Sciatic nerve proteome after spared nerve injury versus sham surgery in 4-week-old female mice at 7 days

Spared nerve injury cuts the tibial and common peroneal branches of the sciatic nerve and leaves the sural branch intact. Sciatic nerves from juvenile female mice were compared one week after this injury or after a sham operation that exposed the nerve only. After a cut, the axons beyond the lesion degenerate, Schwann cells switch to a repair state, and macrophages and neutrophils enter to clear debris.

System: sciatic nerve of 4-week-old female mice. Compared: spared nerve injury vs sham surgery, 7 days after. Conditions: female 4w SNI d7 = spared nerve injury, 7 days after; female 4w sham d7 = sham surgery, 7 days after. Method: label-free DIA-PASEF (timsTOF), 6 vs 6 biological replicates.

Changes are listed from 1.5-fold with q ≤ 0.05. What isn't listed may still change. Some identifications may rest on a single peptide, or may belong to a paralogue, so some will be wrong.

Of 7104 proteins tested, 47 were higher and 12 lower in “female 4w SNI d7” than in “female 4w sham d7”.

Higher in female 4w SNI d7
symbol	accession	protein name	fold	consistent replicates
Arg1	Q61176	Arginase-1	7.9-fold	6/6
Gap43	P06837	Neuromodulin	4-fold	6/6
Plin2	P43883	Perilipin-2	3.7-fold	6/6
Ngp	O08692	Neutrophilic granule protein	3.6-fold	6/6
Stmn2	P55821	Stathmin-2	3.4-fold	6/6
C1qb	P14106	Complement C1q subcomponent subunit B	3.1-fold	6/6
C1qc	Q02105	Complement C1q subcomponent subunit C	3-fold	6/6
C1qa	P98086	Complement C1q subcomponent subunit A	3-fold	6/6
S100a9	P31725	Protein S100-A9	2.9-fold	6/6
Apoe	P08226	Apolipoprotein E	2.8-fold	6/6
Gfra1	P97785	GDNF family receptor alpha-1	2.7-fold	6/6
Abca1	P41233	Phospholipid-transporting ATPase ABCA1	2.6-fold	6/6
Slc18a3	O35304	Vesicular acetylcholine transporter	2.6-fold	6/6
Chil3	O35744	Chitinase-like protein 3	2.5-fold	6/6
Syngr3	Q8R191	Synaptogyrin-3	2.3-fold	6/6
Rab3c	P62823	Ras-related protein Rab-3C	2.2-fold	6/6
Palm3	A2TJV2	Paralemmin-3	2.1-fold	6/6
Crym	O54983	Ketimine reductase mu-crystallin	2.1-fold	6/6
Dhrs3	O88876	Short-chain dehydrogenase/reductase 3	2.1-fold	6/6
Mpeg1	A1L314	Macrophage-expressed gene 1 protein	2-fold	6/6
Vav1	P27870	Proto-oncogene vav	2-fold	6/6
Ppef1	O35655	Serine/threonine-protein phosphatase with EF-hands 1	2-fold	6/6
Ctsb	P10605	Cathepsin B	1.9-fold	6/6
Flrt3	Q8BGT1	Leucine-rich repeat transmembrane protein FLRT3	1.9-fold	6/6
Ret	P35546	Proto-oncogene tyrosine-protein kinase receptor Ret	1.9-fold	6/6
Plek	Q9JHK5	Pleckstrin	1.9-fold	6/6
Hexb	P20060	Beta-hexosaminidase subunit beta	1.8-fold	6/6
Ctnna2	Q61301	Catenin alpha-2	1.8-fold	6/6
Aldh1a3	Q9JHW9	Retinaldehyde dehydrogenase 3	1.8-fold	6/6
Retnlg	Q8K426	Resistin-like gamma	1.7-fold	6/6
Egfl8	Q6GUQ1	Epidermal growth factor-like protein 8	1.7-fold	6/6
Rdh10	Q8VCH7	Retinol dehydrogenase 10	1.7-fold	6/6
Plxna4	Q80UG2	Plexin-A4	1.7-fold	6/6
Fblim1	Q71FD7	Filamin-binding LIM protein 1	1.7-fold	5/5
Srxn1	Q9D975	Sulfiredoxin-1	1.7-fold	6/6
Stab1	Q8R4Y4	Stabilin-1	1.6-fold	6/6
Tnik	P83510	Traf2 and NCK-interacting protein kinase	1.6-fold	6/6
Syp	Q62277	Synaptophysin	1.6-fold	6/6
Syn1	O88935	Synapsin-1	1.6-fold	6/6
Trpv2	Q9WTR1	Transient receptor potential cation channel subfamily V member 2	1.6-fold	6/6
Agtpbp1	Q641K1	Cytosolic carboxypeptidase 1	1.5-fold	6/6
Serpine2	Q07235	Glia-derived nexin	1.5-fold	6/6
Tgm2	P21981	Protein-glutamine gamma-glutamyltransferase 2	1.5-fold	6/6
Madd	Q80U28	MAP kinase-activating death domain protein	1.5-fold	6/6
Slc25a25	A2ASZ8	Mitochondrial adenyl nucleotide antiporter SLC25A25	1.5-fold	6/6
Syt11	Q9R0N3	Synaptotagmin-11	1.5-fold	6/6
Serpinb1a	Q9D154	Leukocyte elastase inhibitor A	1.5-fold	6/6

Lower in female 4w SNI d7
gene name	accession	protein	fold	consistent replicates
Hmgcs1	Q8JZK9	Hydroxymethylglutaryl-CoA synthase, cytoplasmic	2.8-fold	6/6
Hdac10	Q6P3E7	Polyamine deacetylase HDAC10	2.2-fold	2/2
Lpl	P11152	Lipoprotein lipase	2-fold	5/5
Aacs	Q9D2R0	Acetoacetyl-CoA synthetase	2-fold	6/6
Sqle	P52019	Squalene monooxygenase	1.8-fold	5/5
Fdft1	P53798	Squalene synthase	1.8-fold	6/6
Idi1	P58044	Isopentenyl-diphosphate Delta-isomerase 1	1.7-fold	6/6
Col6a6	Q8C6K9	Collagen alpha-6(VI) chain	1.7-fold	6/6
Th	P24529	Tyrosine 3-monooxygenase	1.7-fold	6/6
Podn	Q7TQ62	Podocan	1.6-fold	6/6
Col14a1	Q80X19	Collagen alpha-1(XIV) chain	1.6-fold	6/6

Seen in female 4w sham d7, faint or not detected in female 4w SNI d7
symbol	accession	protein name	replicates detected
Ache	P21836	Acetylcholinesterase	6/6

Immune proteins rise strongly, including the macrophage markers Arg1, Chil3, Mpeg1 and complement C1q, and the neutrophil proteins Ngp and S100a9, alongside axonal growth proteins Gap43 and Stmn2. Cholesterol synthesis enzymes (Hmgcs1, Sqle, Fdft1, Idi1) fall, in line with injured Schwann cells reducing myelin lipid production. Variable inclusion of adjacent tissue during dissection can affect comparisons of whole nerve.